## Vav1 – Proto-oncogene vav, Rattus norvegicus

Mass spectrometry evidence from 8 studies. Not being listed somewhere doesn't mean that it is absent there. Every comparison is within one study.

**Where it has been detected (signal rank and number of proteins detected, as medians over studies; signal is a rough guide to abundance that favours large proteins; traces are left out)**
NR8383 macrophages [#560 of 1300 (1 study)]
NR8383 cells [#960 of 3700 (2 studies, 650 to 1300)]
spleen [#880 of 2600 (1 study)]
lung [#2200 of 6400 (2 studies, 1800 to 2600)]
thymus [#2000 of 3800 (1 study)]
neurointermediate lobe of pituitary [#3900 of 7000 (1 study)]

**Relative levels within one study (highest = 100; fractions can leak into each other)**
spleen 100, liver 50, lung 24

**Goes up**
NHE6 knockout vs wild type, in hippocampus of young (1.5-month-old) male rats: 1.6x (n=7)
NHE6 knockout vs wild type, in hippocampus of 8.5-month-old male rats: 1.8x (n=7)